Methylcitric acid

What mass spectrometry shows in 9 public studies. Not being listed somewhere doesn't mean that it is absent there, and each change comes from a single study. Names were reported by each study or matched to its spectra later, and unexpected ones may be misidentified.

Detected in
- cultured cells (Bacillus subtilis): 1 study
- cultured cells (Cryptococcus neoformans): 1 study
- larva (Danio rerio): 1 study
- fibroblasts (Homo sapiens): 1 study
- skeletal muscle (Mus musculus): 1 study
- soft tissue sarcoma (Mus musculus): 1 study
- liver (Mus musculus): 1 study
- feces (Mus musculus): 1 study
- extensor digitorum longus muscle (Mus musculus): 1 study
- soleus muscle (Mus musculus): 1 study
- cultured cells (Mycobacterium tuberculosis): 1 study

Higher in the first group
- 0.15 mM MnCl2 vs untreated, in Bacillus subtilis sodA mutant cells grown in LB: 1.8× (n=3)
- 0.15 mM MnCl2 vs untreated, in Bacillus subtilis yqgC mutant cells grown in LB: 1.6× (n=3)
- 0.15 mM MnCl2 for 60 min vs untreated, sodA deletion, in Bacillus subtilis CU1065 cells grown in LB: 2.1× (n=3)
- 0.15 mM MnCl2 for 60 min vs untreated, yqgC deletion, in Bacillus subtilis CU1065 cells grown in LB: 2.6× (n=3)
- CID661578 (10 µM, 24 h) vs DMSO, in whole 5 dpf zebrafish larvae (pools of 10): 3.4× (n=6)

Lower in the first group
- 0.15 mM MnCl2 vs untreated, in Bacillus subtilis mneP mneS mutant cells grown in LB: 3.7× (n=3)
- 0.15 mM MnCl2 vs untreated, in Bacillus subtilis yqgC sodA double mutant cells grown in LB: 4.2× (n=3)
- yqgC sodA mutant vs wild type, both with 0.15 mM MnCl2, in Bacillus subtilis yqgC sodA double mutant cells grown in LB vs Bacillus subtilis CU1065 cells grown in LB: 4.2× (n=3)
- 0.15 mM MnCl2 for 60 min vs untreated, mneP mneS deletion, in Bacillus subtilis CU1065 cells grown in LB: 3.2× (n=3)
- 0.15 mM MnCl2 for 60 min vs untreated, yqgC sodA deletion, in Bacillus subtilis CU1065 cells grown in LB: 2.7× (n=3)